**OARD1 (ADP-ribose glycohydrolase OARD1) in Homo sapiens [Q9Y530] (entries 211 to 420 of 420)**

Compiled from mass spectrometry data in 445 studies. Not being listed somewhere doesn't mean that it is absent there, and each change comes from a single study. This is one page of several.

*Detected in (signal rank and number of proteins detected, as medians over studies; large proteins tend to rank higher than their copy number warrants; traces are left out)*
• KM12L4a cells [#3600 of 5600 (1 study)]
• 22Rv1 cells [#4000 of 7000 (2 studies, 3500 to 4400)]
• pancreas [#3800 of 6200 (1 study)]
• A549 cells (Homo sapiens with Influenza A virus) [#4400 of 8600 (3 studies, 3300 to 5300)]
• HCT116 cells [#3900 of 6700 (14 studies, middle half 3700 to 4100)]
• Ewing sarcoma cells [#4100 of 7300 (1 study)]
• foreskin fibroblasts [#4100 of 7200 (1 study)]
• HUVEC [#4500 of 8900 (2 studies, 4200 to 4800)]
• MCF10A cells [#4400 of 8300 (2 studies, 3900 to 4900)]
• ovarian tumor [#4200 of 7300 (3 studies, 4000 to 5200)]
• HEK293 Flp-In cells [#4500 of 8400 (1 study)]
• A549-hACE2 cells [#4000 of 6700 (1 study)]
• A549-hACE2 cells (Homo sapiens with Severe acute respiratory syndrome coronavirus 2) [#4000 of 6700 (1 study)]
• GP2d cells [#3800 of 6200 (1 study)]
• medulloblastoma tumor [#4400 of 8300 (1 study)]
• Calu-3 cells [#4200 of 7400 (2 studies, 3400 to 5000)]
• cardiac organoids [#4000 of 6600 (1 study)]
• colon organoids [#4200 of 7500 (1 study)]
• RKO cells [#4100 of 7000 (3 studies, 3500 to 4400)]
• MAST109 cells [#4600 of 8700 (1 study)]
• induced neurons [#4300 of 7600 (3 studies, 3400 to 4600)]
• enteroids [#3900 of 6300 (1 study)]
• VL-17A cells [#3900 of 6100 (1 study)]
• renal proximal tubular epithelial cells [#4000 of 6400 (1 study)]
• A549 cells [#4300 of 7400 (13 studies, middle half 4000 to 4300)]
• SaOS-2 cells [#4100 of 7000 (1 study)]
• A549-ACE2 cells [#3700 of 5700 (1 study)]
• DLD-1 cells [#4800 of 9300 (2 studies)]
• pluripotent stem cells [#3700 of 5600 (1 study)]
• renal proximal tubular epithelial cells (Homo sapiens with BK polyomavirus) [#4000 of 6400 (1 study)]
• mammary xenograft tumor (Homo sapiens with Mus musculus) [#4500 of 8100 (1 study)]
• medulloblastoma [#4400 of 7700 (2 studies)]
• U-87 MG cells [#4500 of 7900 (2 studies, 4000 to 4900)]
• COR-L24 cells [#4600 of 8500 (1 study)]
• NCI-H1975 cells [#4500 of 7900 (1 study)]
• hESC-derived organoids [#4300 of 7200 (1 study)]
• KBM-7 cells [#4400 of 7500 (1 study)]
• A549-ACE2 cells (Homo sapiens with Severe acute respiratory syndrome coronavirus 2) [#3800 of 5700 (1 study)]
• midbrain organoids [#4000 of 6300 (1 study)]
• HFFF-TERT fibroblasts [#4200 of 6900 (2 studies, 3000 to 5400)]
• Huh7 cells (Homo sapiens with MERS coronavirus) [#4200 of 6900 (1 study)]
• MEL202 R625G-DEG cells [#4500 of 7900 (1 study)]
• A431 cells [#4500 of 8000 (2 studies, 3500 to 5600)]
• VCaP cells [#4300 of 7100 (1 study)]
• MIA PaCa-2 cells [#4200 of 6900 (4 studies, 3600 to 5500)]
• SNU-423 cells [#4100 of 6600 (1 study)]
• transplanted colon organoids [#4200 of 6700 (1 study)]
• gastric cancer cell lines [#4400 of 7500 (1 study)]
• skin organoid epidermis [#4300 of 7100 (1 study)]
• HFFF-TERT fibroblasts (Homo sapiens with Human betaherpesvirus 5) [#4500 of 7800 (1 study)]
• HFFF-TERT fibroblasts (Homo sapiens with Vaccinia virus) [#4300 of 6900 (2 studies, 3100 to 5600)]
• A549-ACE2 cells (Homo sapiens with Severe acute respiratory syndrome-related coronavirus) [#4000 of 5700 (1 study)]
• PC-3 cells [#4500 of 7500 (3 studies, 4100 to 4800)]
• patient-derived tumoroids [#4300 of 6600 (1 study)]
• Flp-In T-REx 293 cells [#4800 of 8300 (1 study)]
• intestinal organoid monolayers (Homo sapiens with microbial community) [#4200 of 6300 (1 study)]
• NCI-H1568 cells [#4500 of 7200 (1 study)]
• HEK293 cells [#4600 of 7400 (16 studies, middle half 3600 to 4800)]
• liver metastasis [#4500 of 7000 (1 study)]
• Calu-3 cells (Homo sapiens with Severe acute respiratory syndrome coronavirus 2) [#4600 of 7400 (3 studies, 2900 to 4700)]
• lung adenocarcinoma cells [#4500 of 7100 (2 studies, 3300 to 5700)]
• aortic endothelial cells [#5000 of 8600 (1 study)]
• Mast97 cells [#5000 of 8700 (1 study)]
• A673 cells [#4300 of 6300 (1 study)]
• LPS141 cells [#4400 of 6600 (1 study)]
• brain endothelial cells [#5100 of 8500 (1 study)]
• synovial membrane [#4600 of 7000 (1 study)]
• TIG-3 cells [#4500 of 6700 (1 study)]
• WM239A cells [#4700 of 7200 (1 study)]
• articular chondrocytes [#4800 of 7200 (1 study)]
• hTERT RPE-1 cells [#4900 of 7800 (2 studies, 4400 to 5500)]
• liver endothelial cells [#5200 of 8400 (1 study)]
• colon goblet cells [#4600 of 6800 (1 study)]
• kidney tubulointerstitium [#4700 of 6800 (1 study)]
• TT cells [#5200 of 8100 (1 study)]
• Flp-In 293 cells [#5100 of 7700 (1 study)]
• T-REx-293 cells [#5500 of 8900 (1 study)]
• kidney endothelial cells [#5400 of 8500 (1 study)]
• head and neck squamous cell carcinoma tumor [#5800 of 9200 (1 study)]
• prefrontal cortex [#5700 of 8500 (1 study)]
• 1321N1 cells [#6500 of 11000 (1 study)]
• lung endothelial cells [#5800 of 8500 (1 study)]
• D283 Med cells [#6100 of 9600 (1 study)]
• blood outgrowth endothelial cells [#5800 of 8300 (1 study)]
• endothelial colony forming cells [#5800 of 8300 (1 study)]
• JJN-3 cells [#5900 of 8400 (1 study)]
• cardiac endothelial cells [#5900 of 8400 (1 study)]

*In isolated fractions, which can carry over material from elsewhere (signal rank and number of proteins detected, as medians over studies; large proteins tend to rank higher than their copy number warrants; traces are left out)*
• HL-60 cells, nucleus [#460 of 1900 (1 study)]
• MDA-MB-231 cells, cytosol [#1100 of 4200 (1 study)]
• MDA-MB-231 cells, nucleus [#1300 of 4600 (1 study)]

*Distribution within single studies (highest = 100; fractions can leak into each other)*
• haematopoietic and lymphoid cancer cell lines 100, prostate cancer cell lines 66, large intestine cancer cell lines 66, thyroid cancer cells 63, down to pleura cancer cell lines 28
• MCF7 cells 100, LCC2 cells 90, HCC1569 cells 71, HCC1954 cells 58, down to BT-549 cells 45
• MDA-MB-231 cells 100, MDA-MB-468 cells 97, HCC1937 cells 70, HCC1599 cells 56, down to BT-549 cells 42
• embryoid bodies 100, induced pluripotent stem cells 74, foreskin fibroblasts 51
• embryoid bodies 100, embryonic stem cells 73, foreskin fibroblasts 35
• embryoid bodies 100, embryonic stem cells 87, foreskin fibroblasts 43
• HL-60 cells 100, MOLM-13 cells 93, RS4;11 cells 89, ME-1 cells 84, down to OCI-AML5 cells 33
• SK-MEL-3 cells 100, RPMI-7951 cells 79, G-361 cells 71, A375 cells 59, down to SK-MEL-1 cells 24
• induced pluripotent stem cells 100, iPSC-derived endothelial cells 17, HUVEC 14
• Jurkat cells 100, SK-N-AS cells 36, CAL-33 cells 28, HEK293T cells 25
• PLC/PRF/5 cells 100, HuH-6 cells 79, HepG2 cells 73, Hep3B cells 73, down to SNU-387 cells 32
• K562 cells 100, Jurkat cells 67, SK-MEL-2 cells 64, MCF7 cells 59, down to NCI-H1975 cells 16
• Panc 10.05 cells 100, MIA PaCa-2 cells 44, AsPC-1 cells 30, PANC-1 cells 14, down to SW1990 cells 4
• Jurkat cells 100, MCF7 cells 28, RKO cells 18, HepG2 cells 16, down to HEK293 cells 1
• PLC/PRF/5 cells 100, Huh-6 cells 79, HepG2 cells 73, Hep3B cells 73, down to SNU-387 cells 31
• fractions of neural stem cells: nucleus 100, whole 49, cytosol 39
• K562 cells 100, MOLM-16 cells 79, NOMO-1 cells 35

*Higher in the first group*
• human A549 cells; NS1 G184R vs NS1 G184 virus (dsRNA-binding mutant, F103/M106 background): 1.6× (n=6)
• human Calu-3 cells; SARS-CoV-2 infection (24 h) vs mock: 1.5× (n=3)
• cultured human cells (FamC set); Torin vs DMSO: 1.3× (n=4)
• embryoid bodies differentiated from human hi12 iPSCs vs human hi12 induced pluripotent stem cells; embryoid bodies vs iPSCs: 1.3× (n=3)
• embryoid bodies differentiated from human H9 embryonic stem cells vs human H9 embryonic stem cells; embryoid body differentiation vs undifferentiated stem cells: 1.4× (n=3)
• human HCT116 cells with auxin-inducible degron-tagged UPF1; auxin-induced UPF1 depletion (18 h) vs DMSO: 1.6× (n=5)
• human HEK cells with inducible His-tagged SPG7; doxycycline-induced SPG7 E409Q vs uninduced (DMSO): 1.5× (n=5)
• immature hepatocytes (day 16 of differentiation) derived from human embryonic stem cells; HNF4A DNA-binding domain deletion vs wild type, at day 16: 1.7× (n=4)
• H9 human embryonic stem cells differentiating into induced neurons by NGN2 induction; day 4 vs day 0 of neuronal differentiation: 1.4× (n=2)
• H9 human embryonic stem cells differentiating into induced neurons by NGN2 induction; day 6 vs day 0 of neuronal differentiation: 1.5× (n=2)
• H9 human embryonic stem cells differentiating into induced neurons by NGN2 induction; day 8 vs day 0 of neuronal differentiation: 1.5× (n=2)
• H9 human embryonic stem cells differentiating into induced neurons by NGN2 induction; day 10 vs day 0 of neuronal differentiation: 1.5× (n=2)
• H9 human embryonic stem cells differentiating into induced neurons by NGN2 induction; day 12 vs day 0 of neuronal differentiation: 1.4× (n=2)
• human induced pluripotent stem cells 201B7 vs human dermal fibroblasts HDF1388 in culture; iPSC 201B7 vs parental dermal fibroblasts: 6.4× (n=3)
• human K562 chronic myeloid leukemia cells and their imatinib-resistant derivative ImR; imatinib-resistant ImR vs parental K562, both drug-free: 1.9× (n=4)
• human LNCaP prostate cancer cells vs human RWPE-1 benign prostate epithelial cells; LNCaP prostate cancer cells vs benign RWPE-1 cells, both in MEM: 1.5× (n=3)
• early-stage non-small cell lung cancer tumours; large cell neuroendocrine carcinoma vs adenocarcinoma: 1.4× (n=10)
• human MCF7 breast cancer cells; long-term estrogen-deprived (LTED) cells in their own estrogen-free medium vs parental cells in normal medium: 1.6× (n=3)
• human MCF7 breast cancer cells; long-term estrogen deprivation vs parental regular medium: 1.7× (n=3)
• human MDA-MB-231 triple-negative breast cancer cells; radioresistant vs parental (radiosensitive): 1.6× (n=3)
• human MOLM-14 acute myeloid leukemia cells; 100 nM crenolanib vs DMSO control: 1.3× (n=3)
• human NB1 neuroblastoma cells; ALKAL2 with lorlatinib vs ALKAL2 alone, 24 h: 1.6× (n=2)
• in vitro differentiated human SGBS adipocytes; 10 µM TBBPA vs DMSO (8 days): 1.7× (n=4)
• in vitro differentiated human SGBS adipocytes; 10 µM TCBPA vs DMSO (8 days): 1.5× (n=4)
• human SH-SY5Y neuroblastoma cells; retinoic acid in 3% FBS for 6 days vs undifferentiated: 1.6× (n=3)
• human pluripotent stem cells differentiating into cerebral organoids; 4 days vs 0 min of differentiation: 1.3× (n=4)
• human pluripotent stem cells differentiating into cerebral organoids; 8 days vs 0 min of differentiation: 1.4× (n=4)

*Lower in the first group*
• extracellular vesicles isolated from human amniotic fluid; term vs second trimester gestation: 5.1× (n=6)
• human ASC/TERT1 adipose-derived mesenchymal stem cells carrying an empty vector; osteogenic induction for 14 days vs growth medium (day 0), mock control cells: 1.7× (n=3)
• human ASC/TERT1 adipose-derived mesenchymal stem cells carrying a control shRNA vector; osteogenic induction for 14 days vs growth medium (day 0), control shRNA cells: 1.7× (n=3)
• primary B cells isolated from human peripheral blood and cultured; EBV infection (2 days) vs uninfected: 1.7× (n=3)
• primary B cells isolated from human peripheral blood and cultured; EBV infection (4 days) vs uninfected: 1.7× (n=3)
• primary B cells isolated from human peripheral blood and cultured; EBV infection (7 days) vs uninfected: 1.9× (n=3)
• primary B cells isolated from human peripheral blood and cultured; EBV infection (14 days) vs uninfected: 2× (n=3)
• primary B cells isolated from human peripheral blood and cultured; EBV infection (28 days) vs uninfected: 2× (n=3)
• primary chronic lymphocytic leukemia B cells from peripheral blood of patients, cultured ex vivo; 48 h after BCR stimulation vs before stimulation: 1.6× (n=6)
• cultured human cells; Toxoplasma gondii infection vs uninfected: 2× (n=6)
• cultured human cells; covalent PIN1 inhibitor CL71 vs DMSO: 1.4× (n=2)
• cultured human cells; STM METTL3 inhibitor vs DMSO: 1.5× (n=4)
• human HCT-116 colon cancer cells; CB039 (24 h) vs DMSO: 1.6× (n=4)
• human HCT116 cells; indisulam (24 h) vs DMSO: 2.8× (n=6)
• human HEK293T cells; chronic heat stress 39 °C for 4 days vs 37 °C, wild type: 1.8× (n=3)
• human HEK293T cells; chronic heat stress 39 °C for 4 days vs 37 °C, Hsp90α knockout: 1.6× (n=3)
• human HEK293T cells; chronic heat stress 39 °C for 4 days vs 37 °C, Hsp90β knockout: 1.5× (n=3)
• human HT-1080 fibrosarcoma cells; miR-940 overexpression vs control pre-miR transfection: 1.7× (n=4)
• human imBMEP-A immortalized bone marrow erythroid progenitor cells; day 7 vs day 0 of differentiation: 2.1× (n=8)
• proliferative early-passage human IMR90 lung fibroblasts; serum starvation (0.01% FBS, 1 day) vs complete medium: 1.7× (n=3)
• human hiPSC-derived Ngn2-induced neurons vs human hiPSCs; Ngn2-induced neurons (18 days) vs hiPSCs: 3.8× (n=2)
• laser-microdissected inner epidermis (excluding stratum corneum) of human skin biopsies; lesional vs non-lesional skin of psoriasis patients: 1.9× (n=8)
• laser-microdissected inner epidermis (excluding stratum corneum) of human skin biopsies; lesional psoriasis skin vs healthy control skin: 2.1× (n=8)
• human iPSC-derived endothelial cells vs human induced pluripotent stem cells; iPSC-derived endothelial cells (day 21) vs undifferentiated iPSCs: 5.2× (n=3)
• human KOLF2.1J iPSCs differentiated into neurons in culture; day 7 of neuronal differentiation vs undifferentiated iPSCs: 1.8× (n=5)
• human KOLF2.1J iPSCs differentiated into neurons in culture; day 10 of neuronal differentiation vs undifferentiated iPSCs: 1.8× (n=5)
• human KOLF2.1J iPSCs differentiated into neurons in culture; day 14 of neuronal differentiation vs undifferentiated iPSCs: 2.3× (n=5)
• human KOLF2.1J iPSCs differentiated into neurons in culture; day 21 of neuronal differentiation vs undifferentiated iPSCs: 2.6× (n=5)
• human KOLF2.1J iPSCs differentiated into neurons in culture; day 28 of neuronal differentiation vs undifferentiated iPSCs: 2.2× (n=5)
• human NGN3-inducible iPSC-derived neurons (NGN3m line) differentiated in culture; day 5 vs day 3 of doxycycline-induced NGN3 differentiation: 1.8× (n=3)
• human Ff-I01 iPSCs differentiated into hepatocyte-like cells in 2D culture; day 4 of differentiation vs day 0 iPSCs: 1.6× (n=2)
• human Ff-I01 iPSCs differentiated into hepatocyte-like cells in 2D culture; day 7 of differentiation vs day 0 iPSCs: 2× (n=3)
• human Ff-I01 iPSCs differentiated into hepatocyte-like cells in 2D culture; day 9 of differentiation vs day 0 iPSCs: 2.1× (n=3)
• human Ff-I01 iPSCs differentiated into hepatocyte-like cells in 2D culture; day 11 of differentiation vs day 0 iPSCs: 2.5× (n=3); this study has 3 more such comparisons
• human K029A melanoma cells; chronic BRAF-inhibitor resistant vs parental, both DMSO-treated: 1.4× (n=3)
• liver biopsies from adults; NASH vs healthy liver: 3× (n=4)
• human LM3 hepatocellular carcinoma cells; MALAT1 knockdown vs negative control: quantified only in control (n=3)
• human MDA-MB-231 breast cancer cells; WEHI-092 (10 µM, 24 h) vs DMSO: 1.6× (n=5)
• human MDA-MB-231 breast cancer cells; WEHI-092 (24 h) vs DMSO: 1.6× (n=5)
• extracellular vesicles secreted by human MOLM-14 acute myeloid leukemia cells; 100 nM crenolanib vs DMSO control: 1.5× (n=3)
• extracellular vesicles secreted by human MOLM-14 acute myeloid leukemia cells; 10 nM crenolanib plus 50 nM HPI-1 vs DMSO control: 1.5× (n=3)
• primary human myotubes differentiated in culture from skeletal muscle myoblasts in serum-free medium; IGF1 supplementation vs none, day 3 of differentiation: 2.7× (n=4)
• primary human myotubes differentiated in culture from skeletal muscle myoblasts in serum-free medium; day 10 vs day 1 of differentiation, without IGF1: 3× (n=4)
• primary human myotubes differentiated in culture from skeletal muscle myoblasts in serum-free medium; day 10 vs day 1 of differentiation, with IGF1: 3.9× (n=4)
• human PSN1 pancreatic cancer cells; JNJ-64619178 plus indisulam (96 h) vs DMSO: 1.8× (n=8)
• human RPE1 cells arrested in G1 with palbociclib; palbociclib 6 days vs 2 days: 1.5× (n=3)
• human RPE1 cells arrested in G1 with palbociclib; palbociclib alone (enlarged) vs palbociclib plus Torin1 for 6 days: 1.5× (n=3)
• human RPE1 cells arrested in G1 with palbociclib; enlarged cells vs contact-inhibited cells, both in palbociclib for 6 days: 1.5× (n=3)
• human SH-SY5Y neuroblastoma cells; FT671 vs DMSO, undifferentiated: 1.5× (n=3)
• patient-derived SU-DIPGXIII diffuse midline glioma cells; FB23-2 (8 µM, 24 h) vs DMSO: quantified only in DMSO control (n=3)
• human THP-1 cells; Semliki Forest virus infection vs mock: 1.5× (n=4)
• human naive pluripotent stem cells differentiated in 2D culture toward trophectoderm; 2% DMSO vs N2B27 medium without DMSO: 1.6×
• human UM-Chor1 chordoma cells expressing Cas9; TBXT-inhibiting DARPin D4 vs control DARPin E3_5, both with IGFBP3 knockout: 2.1× (n=3)
• human VCaP prostate cancer cells after 2 days in hormone-deprived medium; 1 nM R1881 for 28 h vs DMSO: 1.6× (n=3)

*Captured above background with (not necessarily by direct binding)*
• streptavidin pull-downs from human cultured cells expressing BirA*-Flag fusions; PHB2-BirA*-Flag pull-down vs BirA*-Flag alone: 6.3× (n=3)
• RNA-binding protein pull-downs from human Jurkat T cells co-incubated with EVs from RBE cells; EV RNA-tagged pull-down vs control, 1 h co-incubation: 3.7× (n=3)
• RNA-binding protein pull-downs from human Jurkat T cells co-incubated with EVs from RBE cells; EV RNA-tagged pull-down vs control, 5 h co-incubation: 7× (n=3)

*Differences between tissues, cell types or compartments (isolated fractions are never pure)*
• Homo sapiens CD4+ T cells; nucleus vs cytosol, resting cells: 2.4× lower (n=3)
• Homo sapiens CD4+ T cells; membrane/organelle fraction vs cytosol, resting cells: 1.8× lower (n=3)
• Homo sapiens; fibroblasts vs iPSCs: 1.4× lower (n=3)
• Homo sapiens; foreskin fibroblasts vs H9 embryonic stem cells: 2.1× lower (n=3)
• Homo sapiens; foreskin fibroblasts vs HS980 embryonic stem cells: 2× lower (n=3)
• Homo sapiens; HepG2 cells vs PH5CH hepatocytes: 1.8× higher (n=3)
• Homo sapiens; HLE cells vs PH5CH hepatocytes: 1.5× higher (n=3)
• Homo sapiens; HUVECs vs iPSCs: 6.6× lower (n=3)
• extracellular vesicles from human MDA-MB-231 breast cancer cells; MoVes vs small EVs: 2.7× lower (n=3)
• human neural stem cells; nucleus vs whole cell input: 2× higher (n=4)
• human neural stem cells; nucleus vs cytosol: 2.4× higher (n=4)
• Homo sapiens; hSYN1::dTomato+ neurons vs SOX2::EGFP+ progenitors at day 60: 1.7× lower (n=3)
• Homo sapiens; hSYN1::dTomato+ neurons vs SOX2::EGFP+ progenitors at day 90: 1.6× lower (n=3)
• Homo sapiens; hSYN1::dTomato+ neurons vs SOX2::EGFP+ progenitors at day 120: 1.3× lower (n=3)
• Homo sapiens; RKO cells vs iPSCs: 1.4× lower (n=3)

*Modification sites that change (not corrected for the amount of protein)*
• S4 phosphorylation (Q9Y530): human OE19 oesophageal adenocarcinoma cells; lapatinib (24 h) vs DMSO: 1.7× higher (n=3)
• S4 phosphorylation (Q9Y530): human OVCAR5 ovarian cancer cells; cisplatin for 24 h vs untreated, V5-CT45 cells: 2.6× lower (n=4)
• S4 phosphorylation (Q9Y530): human U937 cells (control clones); TNF (3 h) vs DMSO vehicle: 3× higher (n=7)
• S4 phosphorylation (Q9Y530): human U937 cells (control clones); TNF plus Smac mimetic plus IDN-6556 vs TNF plus Smac mimetic (3 h): 3× lower (n=7)